Phosphosite changes in human U2OS osteosarcoma cells treated with roscovitine

Human U2OS osteosarcoma cells, used widely to study the cell-autonomous circadian clock, were exposed to roscovitine or DMSO vehicle for two days before phosphoproteome analysis. Roscovitine (seliciclib) is a purine-based inhibitor of cyclin-dependent kinases, including CDK2, CDK5, CDK7 and CDK9, and it lengthens circadian period.

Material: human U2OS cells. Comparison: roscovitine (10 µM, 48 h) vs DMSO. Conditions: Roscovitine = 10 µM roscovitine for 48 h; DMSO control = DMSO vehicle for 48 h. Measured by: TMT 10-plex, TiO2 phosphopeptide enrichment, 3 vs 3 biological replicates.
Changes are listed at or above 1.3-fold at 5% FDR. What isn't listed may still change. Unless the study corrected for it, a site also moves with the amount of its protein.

Of 930 phosphorylation sites tested, 13 were higher and 12 lower in “Roscovitine” than in “DMSO control”.

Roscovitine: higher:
• TMPO S66, Thymopoietin [G5E972]; 4.5x
• TMPO T74, Thymopoietin [G5E972]; 4.3x
• SRRM1 T416, Serine/arginine repetitive matrix protein 1 [Q8IYB3]; 3.2x
• SRRM1 S414, Serine/arginine repetitive matrix protein 1 [Q8IYB3]; 1.6x
• DDB2 S24, Damage specific DNA binding protein 2 [Q92466]; 1.6x
• HMGA1 S103, High mobility group protein HMG-I/HMG-Y [P17096]; 1.6x
• HMGA1 S102, High mobility group protein HMG-I/HMG-Y [P17096]; 1.5x
• DDB2 S26, Damage specific DNA binding protein 2 [Q92466]; 1.5x
• PROKR1 Y352, Prokineticin receptor 1 [Q8TCW9]; 1.5x
• FLII S436, FLII actin remodeling protein [Q13045]; 1.4x
• HMGA1 S99, High mobility group protein HMG-I/HMG-Y [P17096]; 1.4x
• J9JID7 S419; 1.4x
• PI4K2A S462, Phosphatidylinositol 4-kinase type 2-alpha [Q9BTU6]; 1.3x

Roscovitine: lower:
• GORASP2 S451, Golgi reassembly-stacking protein 2 [Q9H8Y8]; 1.9x
• HSPB1 S82, Heat shock protein beta-1 [P04792]; 1.9x
• ENAH T489, Protein enabled homolog [Q8N8S7]; 1.7x
• SRRM2 S782, Serine/arginine repetitive matrix protein 2 [Q9UQ35]; 1.7x
• E5RGH4 S27; 1.5x
• MLF2 S238, Myeloid leukemia factor 2 [Q15773]; 1.4x
• GBF1 S1790, Golgi-specific brefeldin A-resistance guanine nucleotide exchange factor 1 [Q92538]; 1.4x
• IWS1 S313 and/or S315 and/or T317, Protein IWS1 homolog [Q96ST2]; 1.4x
• DPYSL3 S518 and/or S522, Dihydropyrimidinase like 3 [Q14195]; 1.4x
• CASC3 S148, Protein CASC3 [O15234]; 1.4x
• TJAP1 S545, Tight junction-associated protein 1 [Q5JTD0]; 1.3x
• INTS3 S1040 and/or S1042, Integrator complex subunit 3 [Q68E01]; 1.3x

Relatively few sites shift. The strongest rises are at thymopoietin (LAP2) S66 and T74, with smaller increases at SRRM1, DDB2 and HMGA1 sites. HSPB1 S82, ENAH T489 and GORASP2 S451 are among the sites that fall. Amounts are per site and not adjusted for protein level.